Ighv5-9-1 (Immunoglobulin heavy variable 5-9-1) in Mus musculus

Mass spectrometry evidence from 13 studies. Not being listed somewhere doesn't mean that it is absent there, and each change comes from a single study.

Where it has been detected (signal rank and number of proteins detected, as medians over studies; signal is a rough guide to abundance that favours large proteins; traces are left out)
- blood plasma  #330 of 1000 (4 studies, 220 to 730)
- cerebrospinal fluid  #580 of 1900 (3 studies, 450 to 1400)
- spleen  #4200 of 8300 (1 study)
- thoracic aorta  #4500 of 7900 (1 study)
- heart  #4200 of 6000 (1 study)
- testis  #5700 of 8600 (1 study)

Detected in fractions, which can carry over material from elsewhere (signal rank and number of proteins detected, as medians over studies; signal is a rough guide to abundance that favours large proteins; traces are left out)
- blood serum, depleted of abundant proteins  #130 of 570 (1 study)

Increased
- 12 days after Trypanosoma brucei brucei infection vs before infection, in control Black mice [blood plasma of C57BL/6 (Black) mice]: 6.2-fold (n=3)
- 12 days after Trypanosoma brucei brucei infection vs before infection, in haptoglobin-knockout mice [blood plasma of haptoglobin-knockout mice]: 18-fold (n=3)

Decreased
- 5 days after Trypanosoma brucei brucei infection vs before infection, in control Black mice [blood plasma of C57BL/6 (Black) mice]: 3.4-fold (n=4)
- 4 weeks vs 1 week of age [spleen of C57BL/6J mice]: 3.5-fold (n=10)